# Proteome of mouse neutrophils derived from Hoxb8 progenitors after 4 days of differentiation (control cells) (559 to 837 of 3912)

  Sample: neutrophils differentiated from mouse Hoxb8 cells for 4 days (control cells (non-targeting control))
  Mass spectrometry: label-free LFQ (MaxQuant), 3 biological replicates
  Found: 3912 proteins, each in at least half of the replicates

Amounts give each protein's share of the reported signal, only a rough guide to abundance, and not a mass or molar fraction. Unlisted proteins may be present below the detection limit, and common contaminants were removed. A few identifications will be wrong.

T-complex protein 1 subunit alpha (Tcp1): 0.024%; Dynamin-2 (Dnm2): 0.024%; Small ribosomal subunit protein uS17 (Rps11): 0.024%; Aldehyde dehydrogenase family 3 member B1 (Aldh3b1): 0.024%; CUGBP Elav-like family member 2 (Celf2): 0.024%; Pleckstrin (Plek): 0.024%; 6-phosphogluconolactonase (Pgls): 0.024%; Transforming acidic coiled-coil-containing protein 1 (Tacc1): 0.024%; DnaJ homolog subfamily C member 5 (Dnajc5): 0.023%; Superoxide dismutase [Mn], mitochondrial (Sod2): 0.023%; AT-rich interactive domain-containing protein 1A (Arid1a): 0.023%; Isocitrate dehydrogenase [NAD] subunit alpha, mitochondrial (Idh3a): 0.023%.
Syntaxin-binding protein 2 (Stxbp2): 0.023%; Dolichyl-diphosphooligosaccharide--protein glycosyltransferase subunit STT3A (Stt3a): 0.023%; Major vault protein (Mvp): 0.023%; Proliferating cell nuclear antigen (Pcna): 0.023%; Eukaryotic translation initiation factor 3 subunit M (Eif3m): 0.023%; Large ribosomal subunit protein eL38 (Rpl38): 0.023%; Glutathione S-transferase P 1 (Gstp1/Gstp2): 0.023%; Fatty acid synthase (Fasn): 0.023%; Elongation factor Tu, mitochondrial (Tufm): 0.023%; ELAV-like protein 1 (Elavl1): 0.023%; Pre-mRNA-splicing factor SYF1 (Xab2): 0.023%; Exocyst complex component 8 (Exoc8): 0.023%.
Guanine nucleotide-binding protein G(I)/G(S)/G(T) subunit beta-1 (Gnb1): 0.023%; Bridging integrator 2 (Bin2): 0.023%; Lysosomal-trafficking regulator (Lyst): 0.023%; Calpain-1 catalytic subunit (Capn1): 0.023%; Microsomal glutathione S-transferase 1 (Mgst1): 0.023%; ATP synthase F(0) complex subunit f, mitochondrial (Atp5mf): 0.023%; Copine-1 (Cpne1): 0.023%; Cation-dependent mannose-6-phosphate receptor (M6pr): 0.023%; Proteasome subunit beta type-1 (Psmb1): 0.023%; Large ribosomal subunit protein uL24 (Rpl26): 0.023%; Sp140 nuclear body protein (Sp140): 0.023%; Serine hydroxymethyltransferase, mitochondrial (Shmt2): 0.023%.
SH3 domain-binding protein 1 (Sh3bp1): 0.023%; AP-1 complex subunit beta-1 (Ap1b1): 0.022%; Leucyl-cystinyl aminopeptidase (Lnpep): 0.022%; Palmitoyl-protein thioesterase 1 (Ppt1): 0.022%; BTB/POZ domain-containing protein KCTD12 (Kctd12): 0.022%; Syntaxin-11 (Stx11): 0.022%; C-C chemokine receptor type 1 (Ccr1): 0.022%; Mitochondrial peptide methionine sulfoxide reductase (Msra): 0.022%; PML-RARA-regulated adapter molecule 1 (Pram1): 0.022%; Torsin-1A-interacting protein 1 (Tor1aip1): 0.022%; Coatomer subunit beta (Copb1): 0.022%; ATP-dependent RNA helicase A (Dhx9): 0.022%.
Sister chromatid cohesion protein PDS5 homolog A (Pds5a): 0.022%; V-type proton ATPase subunit a (Tcirg1): 0.022%; fMet-Leu-Phe receptor (Fpr1): 0.022%; Far upstream element-binding protein 2 (Khsrp): 0.022%; Serine/arginine-rich splicing factor 1 (Srsf1): 0.022%; Large ribosomal subunit protein eL33 (Rpl35a): 0.022%; C5a anaphylatoxin chemotactic receptor 1 (C5ar1): 0.022%; Cytosolic acyl coenzyme A thioester hydrolase (Acot7): 0.022%; Eukaryotic initiation factor 4A-III (Eif4a3): 0.022%; DnaJ homolog subfamily C member 10 (Dnajc10): 0.022%; Nischarin (Nisch): 0.022%; Eukaryotic translation initiation factor 1 (Eif1/Eif1b): 0.022%.
Dynein light chain 1, cytoplasmic (Dynll1): 0.022%; Flotillin-2 (Flot2): 0.022%; UMP-CMP kinase (Cmpk1): 0.021%; Matrin-3 (Matr3): 0.021%; Sodium/potassium-transporting ATPase subunit beta-3 (Atp1b3): 0.021%; Ras-related protein Rab-8B (Rab8b): 0.021%; Small nuclear ribonucleoprotein Sm D3 (Snrpd3): 0.021%; Tubulin-specific chaperone A (Tbca): 0.021%; Embigin (Emb): 0.021%; T-complex protein 1 subunit eta (Cct7): 0.021%; BRI3-binding protein (Bri3bp): 0.021%; Plectin (Plec): 0.021%.
Eukaryotic translation initiation factor 2 subunit 2 (Eif2s2): 0.021%; Nucleoside diphosphate kinase A (Nme1): 0.021%; Histone-binding protein RBBP4 (Rbbp4): 0.021%; Sterol carrier protein 2 (Scp2): 0.021%; Cytochrome c oxidase subunit 5B, mitochondrial (Cox5b): 0.021%; Proteasome subunit beta type-4 (Psmb4): 0.021%; ADP-ribosylation factor 4 (Arf4): 0.021%; Inositol polyphosphate 1-phosphatase (Inpp1): 0.021%; Acyl-coenzyme A thioesterase 1 (Acot1): 0.021%; Apoptosis-inducing factor 1, mitochondrial (Aifm1): 0.021%; KH domain-containing, RNA-binding, signal transduction-associated protein 1 (Khdrbs1): 0.021%; Sideroflexin-1 (Sfxn1): 0.021%.
Guanine nucleotide-binding protein G(I)/G(S)/G(O) subunit gamma-5 (Gng5): 0.021%; Ras-related protein Rab-1B (Rab1b): 0.021%; Heme oxygenase 2 (Hmox2): 0.021%; Glycerol-3-phosphate phosphatase (Pgp): 0.021%; Ubiquitin-like modifier-activating enzyme ATG7 (Atg7): 0.021%; Phospholipid scramblase 1 (Plscr1): 0.02%; DNA replication licensing factor MCM3 (Mcm3): 0.02%; Eukaryotic translation initiation factor 2 subunit 1 (Eif2s1): 0.02%; Mitogen-activated protein kinase 3 (Mapk3): 0.02%; Hexokinase-1 (Hk1): 0.02%; Uncharacterized protein CXorf38 homolog (Q8C5K5): 0.02%; Actin nucleation-promoting factor WAS (Was): 0.02%.
Ubiquitin carboxyl-terminal hydrolase 48 (Usp48): 0.02%; Heat shock 70 kDa protein 4 (Hspa4): 0.02%; Pre-mRNA-processing factor 19 (Prpf19): 0.02%; Lysosomal protective protein (Ctsa): 0.02%; SAM and SH3 domain-containing protein 3 (Sash3): 0.02%; DNA replication licensing factor MCM5 (Mcm5): 0.02%; Casein kinase II subunit alpha (Csnk2a1): 0.02%; Calcium-binding protein 39 (Cab39): 0.02%; Ras-related protein Rab-32 (Rab32): 0.02%; Heterogeneous nuclear ribonucleoprotein Q (Syncrip): 0.02%; Large ribosomal subunit protein eL20 (Rpl18a): 0.02%; Nucleosome assembly protein 1-like 1 (Nap1l1): 0.02%.
Tumor necrosis factor alpha-induced protein 8-like protein 2 (Tnfaip8l2): 0.02%; RuvB-like 1 (Ruvbl1): 0.02%; Annexin A4 (Anxa4): 0.02%; DnaJ homolog subfamily A member 2 (Dnaja2): 0.02%; Filamin-B (Flnb): 0.02%; Large ribosomal subunit protein eL28 (Rpl28): 0.02%; Secretory carrier-associated membrane protein 2 (Scamp2): 0.019%; Cell adhesion molecule CEACAM1 (Ceacam1/Ceacam2): 0.019%; Flavin reductase (NADPH) (Blvrb): 0.019%; Inositol 1,4,5-triphosphate receptor associated 2 (Irag2): 0.019%; 55 kDa erythrocyte membrane protein (Mpp1): 0.019%; Synaptic vesicle membrane protein VAT-1 homolog (Vat1): 0.019%.
Parkinson disease protein 7 homolog (Park7): 0.019%; Proteasome subunit beta type-2 (Psmb2): 0.019%; Cytokine receptor-like factor 3 (Crlf3): 0.019%; Carboxylesterase 1D (Ces1d): 0.019%; Puromycin-sensitive aminopeptidase (Npepps): 0.019%; 26S proteasome non-ATPase regulatory subunit 13 (Psmd13): 0.019%; Rho guanine nucleotide exchange factor 2 (Arhgef2): 0.019%; Protein S100-A13 (S100a13): 0.019%; Peroxiredoxin-4 (Prdx4): 0.019%; Phosphopentomutase (Pgm2): 0.019%; Tropomodulin-3 (Tmod3): 0.019%; Ras-related protein Rab-31 (Rab31): 0.019%.
Very-long-chain 3-oxoacyl-CoA reductase (Hsd17b12): 0.019%; Coronin-1B (Coro1b): 0.019%; Protein kinase C delta type (Prkcd): 0.019%; Eukaryotic translation initiation factor 4H (Eif4h): 0.019%; Y-box-binding protein 1 (Ybx1): 0.019%; DNA replication licensing factor MCM7 (Mcm7): 0.019%; ADP-ribosylation factor-like protein 8B (Arl8b): 0.019%; Tyrosine-protein kinase SYK (Syk): 0.019%; Lupus La protein homolog (Ssb): 0.019%; Protein dpy-30 homolog (Dpy30): 0.019%; 26S proteasome regulatory subunit 6A (Psmc3): 0.019%; Heterogeneous nuclear ribonucleoprotein A0 (Hnrnpa0): 0.019%.
Nicotinamide phosphoribosyltransferase (Nampt): 0.019%; UDP-glucuronosyltransferase 1A7 (Ugt1a7): 0.019%; Cytochrome b-c1 complex subunit 7 (Uqcrb): 0.018%; Small nuclear ribonucleoprotein Sm D1 (Snrpd1): 0.018%; Large ribosomal subunit protein uL13 (Rpl13a): 0.018%; Platelet-activating factor acetylhydrolase IB subunit alpha2 (Pafah1b2): 0.018%; Vesicle-associated membrane protein 3 (Vamp3): 0.018%; Dedicator of cytokinesis protein 2 (Dock2): 0.018%; Large ribosomal subunit protein uL2 (Rpl8): 0.018%; Spectrin beta chain, non-erythrocytic 1 (Sptbn1): 0.018%; Zyxin (Zyx): 0.018%; Golgi-associated plant pathogenesis-related protein 1 (Glipr2): 0.018%.
Ubiquitin-like-conjugating enzyme ATG3 (Atg3): 0.018%; Thioredoxin-dependent peroxide reductase, mitochondrial (Prdx3): 0.018%; Small ribosomal subunit protein eS27-like (Rps27l): 0.018%; Signal peptide peptidase (Hm13): 0.018%; 26S proteasome non-ATPase regulatory subunit 7 (Psmd7): 0.018%; ATPase family gene 2 protein homolog A (Afg2a): 0.018%; Fumarate hydratase, mitochondrial (Fh): 0.018%; Proteasome subunit alpha type-1 (Psma1): 0.018%; Guanine nucleotide-binding protein G(i) subunit alpha-3 (Gnai3): 0.018%; Small ribosomal subunit protein eS17 (Rps17): 0.018%; Transmembrane emp24 domain-containing protein 2 (Tmed2): 0.018%; Adenylosuccinate synthetase isozyme 1 (Adss1): 0.018%.
Trifunctional enzyme subunit alpha, mitochondrial (Hadha): 0.018%; Thioredoxin-related transmembrane protein 4 (Tmx4): 0.018%; Translocon-associated protein subunit gamma (Ssr3): 0.018%; Dehydrogenase/reductase SDR family member 1 (Dhrs1): 0.018%; Calcyclin-binding protein (Cacybp): 0.018%; Metal-response element-binding transcription factor 2 (Mtf2): 0.018%; Long-chain fatty acid transport protein 4 (Slc27a4): 0.018%; Heterochromatin protein 1-binding protein 3 (Hp1bp3): 0.018%; Proliferation-associated protein 2G4 (Pa2g4): 0.017%; Dual specificity protein kinase CLK3 (Clk3): 0.017%; Proteasome subunit alpha type-3 (Psma3): 0.017%; Phosphatidylinositol 3,4,5-trisphosphate 5-phosphatase 1 (Inpp5d): 0.017%.
Arylsulfatase B (Arsb): 0.017%; Lysophosphatidylcholine acyltransferase 2 (Lpcat2): 0.017%; Phosphatidylinositol transfer protein alpha isoform (Pitpna): 0.017%; ATP synthase F(0) complex subunit g, mitochondrial (Atp5mg): 0.017%; Multifunctional protein CAD (Cad): 0.017%; Elongin-C (Eloc): 0.017%; Coronin-7 (Coro7): 0.017%; ATP-dependent 6-phosphofructokinase, liver type (Pfkl): 0.017%; Beta-adrenergic receptor kinase 1 (Grk2): 0.017%; Protein disulfide-isomerase A4 (Pdia4): 0.017%; Pyruvate dehydrogenase E1 component subunit beta, mitochondrial (Pdhb): 0.017%; RNA binding motif protein, X-linked-like-1 (Rbmxl1): 0.017%.
Protein EVI2B (Evi2b): 0.017%; Staphylococcal nuclease domain-containing protein 1 (Snd1): 0.017%; SUMO-conjugating enzyme UBC9 (Ube2i): 0.017%; CD82 antigen (Cd82): 0.017%; Amino acid transporter heavy chain SLC3A2 (Slc3a2): 0.017%; Beta-arrestin-2 (Arrb2): 0.017%; GEM-interacting protein (Gmip): 0.017%; Nucleoprotein TPR (Tpr): 0.017%; E3 ubiquitin-protein ligase RNF13 (Rnf13): 0.017%; Sodium/potassium-transporting ATPase subunit alpha-1 (Atp1a1): 0.017%; Eukaryotic translation initiation factor 2 subunit 3, X-linked (Eif2s3x/Eif2s3y): 0.017%; Transmembrane emp24 domain-containing protein 5 (Tmed5): 0.017%.
Calcium-regulated heat stable protein 1 (Carhsp1): 0.017%; 26S proteasome non-ATPase regulatory subunit 11 (Psmd11): 0.017%; DNA repair nuclease/redox regulator APEX1 (Apex1): 0.017%; Serine/threonine-protein kinase 26 (Stk26): 0.017%; Small ribosomal subunit protein eS24 (Rps24): 0.017%; Ceramide synthase 2 (Cers2): 0.017%; Myb-binding protein 1A (Mybbp1a): 0.016%; Protein DEK (Dek): 0.016%; Rho GTPase-activating protein 45 (Arhgap45): 0.016%; Cytochrome c oxidase subunit 7C, mitochondrial (Cox7c): 0.016%; DAZ-associated protein 1 (Dazap1): 0.016%; Synaptophysin-like protein 1 (Sypl1): 0.016%.
Electron transfer flavoprotein subunit beta (Etfb): 0.016%; Ras-related protein Rab-21 (Rab21): 0.016%; 26S proteasome regulatory subunit 7 (Psmc2): 0.016%; Cytochrome c1, heme protein, mitochondrial (Cyc1): 0.016%; 26S proteasome non-ATPase regulatory subunit 12 (Psmd12): 0.016%; Coagulation factor XIII A chain (F13a1): 0.016%; Eukaryotic translation initiation factor 3 subunit F (Eif3f): 0.016%; Large ribosomal subunit protein eL27 (Rpl27): 0.016%; AP-2 complex subunit alpha-2 (Ap2a2): 0.016%; Acyl-protein thioesterase 2 (Lypla2): 0.016%; Engulfment and cell motility protein 1 (Elmo1): 0.016%; Small COPII coat GTPase SAR1A (Sar1a): 0.016%.
Alpha-adducin (Add1): 0.016%; Splicing factor 3B subunit 1 (Sf3b1): 0.016%; Alkyldihydroxyacetonephosphate synthase, peroxisomal (Agps): 0.016%; Nuclear migration protein nudC (Nudc): 0.016%; SAM domain-containing protein SAMSN-1 (Samsn1): 0.016%; Pro-interleukin-16 (Il16): 0.016%; Protein NipSnap homolog 3B (Nipsnap3b): 0.016%; Signal transducer and activator of transcription 1 (Stat1): 0.016%; Large ribosomal subunit protein eL30 (Rpl30): 0.016%; Mitochondrial adenyl nucleotide antiporter SLC25A24 (Slc25a24): 0.016%; Mitochondrial import receptor subunit TOM34 (Tomm34): 0.016%; Catalase (Cat): 0.016%.
Heterogeneous nuclear ribonucleoprotein U-like protein 2 (Hnrnpul2): 0.016%; Sodium-coupled neutral amino acid symporter 2 (Slc38a2): 0.016%; Acetoacetyl-CoA synthetase (Aacs): 0.016%; Sarcoplasmic/endoplasmic reticulum calcium ATPase 2 (Atp2a2): 0.016%; Alpha-mannosidase 2 (Man2a1): 0.016%; Renin receptor (Atp6ap2): 0.016%; Ras-related protein Ral-B (Ralb): 0.016%; Sorting nexin-1 (Snx1): 0.016%; Beta-1,4 N-acetylgalactosaminyltransferase 1 (B4galnt1): 0.016%; Protein ERGIC-53 (Lman1): 0.016%; Glycerol kinase (Gk): 0.015%; 26S proteasome non-ATPase regulatory subunit 1 (Psmd1): 0.015%.
Ras-related protein Rab-8A (Rab8a): 0.015%; Scaffold protein ILK (Ilk): 0.015%; V-type proton ATPase subunit C 1 (Atp6v1c1): 0.015%; Tyrosine-protein kinase Fes/Fps (Fes): 0.015%; Large ribosomal subunit protein uL18 (Rpl5): 0.015%; Tumor necrosis factor alpha-induced protein 8 (Tnfaip8): 0.015%; Mannosyl-oligosaccharide glucosidase (Mogs): 0.015%; V-type immunoglobulin domain-containing suppressor of T-cell activation (Vsir): 0.015%; SAP domain-containing ribonucleoprotein (Sarnp): 0.015%; Bifunctional coenzyme A synthase (Coasy): 0.015%; Protein transport protein Sec61 subunit alpha isoform 1 (Sec61a1/Sec61a2): 0.015%; Proteasome subunit beta type-6 (Psmb6): 0.015%.
Peptidyl-prolyl cis-trans isomerase FKBP1A (Fkbp1a): 0.015%; Small ribosomal subunit protein eS12 (Rps12): 0.015%; Splicing factor U2AF 35 kDa subunit (U2af1): 0.015%; 3-hydroxyisobutyryl-CoA hydrolase, mitochondrial (Hibch): 0.015%; Caspase-3 (Casp3): 0.015%; Beta-2-microglobulin (B2m): 0.015%; Uridine 5'-monophosphate synthase (Umps): 0.015%; Caprin-1 (Caprin1): 0.015%; Vacuolar protein sorting-associated protein 18 homolog (Vps18): 0.015%; Coronin-1C (Coro1c): 0.015%; Large ribosomal subunit protein eL34 (Rpl34): 0.015%; Glutaredoxin-3 (Glrx3): 0.015%.
Very long chain fatty acid elongase 1 (Elovl1): 0.015%; SERPINE1 mRNA-binding protein 1 (Serbp1): 0.015%; Bifunctional purine biosynthesis protein ATIC (Atic): 0.015%.